## Acyl-CoA dehydrogenase short/branched chain (ACADSB) in Sus scrofa

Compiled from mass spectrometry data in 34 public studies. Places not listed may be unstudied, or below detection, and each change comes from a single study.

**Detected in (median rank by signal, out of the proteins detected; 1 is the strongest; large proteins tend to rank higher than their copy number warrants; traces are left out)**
* left ventricle | no. 75 of 5000 (1 study)
* right ventricle | no. 81 of 5000 (1 study)
* liver | no. 76 of 3700 (2 studies, 38 to 110)
* left atrium | no. 110 of 5200 (1 study)
* right atrium | no. 120 of 5200 (1 study)
* kidney | no. 170 of 3300 (1 study)
* heart | no. 130 of 1400 (1 study)
* granulosa cells | no. 220 of 3700 (2 studies, 99 to 350)
* heart left ventricle | no. 240 of 2400 (2 studies, 180 to 290)
* anterior pituitary cells | no. 440 of 6400 (1 study)
* heart | no. 300 of 2400 (1 study)
* pituitary gland | no. 500 of 6400 (1 study)
* bladder urothelium | no. 140 of 490 (1 study)
* breast | no. 320 of 2200 (1 study)
* longissimus dorsi muscle | no. 590 of 5100 (1 study)
* pancreas | no. 800 of 6500 (2 studies, 770 to 820)
* sperm | no. 430 of 1700 (1 study)
* vocal fold | no. 420 of 1600 (1 study)
* sperm | no. 430 of 1500 (2 studies, 280 to 590)
* glomerulus | no. 470 of 1400 (1 study)
* skeletal muscle | no. 610 of 1900 (2 studies, 370 to 840)
* artery | no. 720 of 2100 (1 study)
* cerebral cortex | no. 1100 of 4600 (1 study)
* jejunum | no. 1000 of 3500 (1 study)
* stomach pylorus | no. 1000 of 3000 (1 study)
* stomach fundus | no. 960 of 2400 (1 study)
* duodenum | no. 1200 of 3500 (1 study)
* peripheral blood mononuclear cells | no. 1300 of 2800 (1 study)
* IPEC-J2 cells (Sus scrofa with Salmonella enterica) | no. 1100 of 2100 (1 study)
* lung | no. 1600 of 4600 (1 study)
* caudate nucleus | no. 1900 of 5100 (1 study)
* IPEC-J2 cells | no. 1200 of 2000 (1 study)
* lung | no. 2200 of 6100 (1 study)
* lung lower lobe | no. 1600 of 3200 (1 study)
* pancreatic ductal organoids | no. 2700 of 8300 (1 study)
* lung upper lobe | no. 1600 of 2900 (1 study)
* distal colon | no. 2000 of 3200 (1 study)
* ileum | no. 2000 of 3300 (1 study)
* endometrium | no. 3100 of 5100 (1 study)

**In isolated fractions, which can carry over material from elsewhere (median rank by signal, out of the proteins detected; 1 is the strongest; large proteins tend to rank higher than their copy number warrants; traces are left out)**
* liver, microsomes | no. 10 of 1600 (1 study)
* liver, cytosol | no. 170 of 1300 (1 study)
* liver, microsomes | no. 250 of 1800 (1 study)
* artery, decellularized extracellular matrix | no. 560 of 2400 (1 study)

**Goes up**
* cytosolic fraction of kidney from weaned piglets; antioxidant supplementation vs none, both on mycotoxin-contaminated diet: 1.6x (n=4)

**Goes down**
* longissimus dorsi muscle of large-body Lijiang pigs; 6 months vs 0 months old, large-body Lijiang pigs: 1.6x (n=3)
* longissimus dorsi muscle of small-body Lijiang pigs; 6 months vs 0 months old, small-body Lijiang pigs: 2.6x (n=3)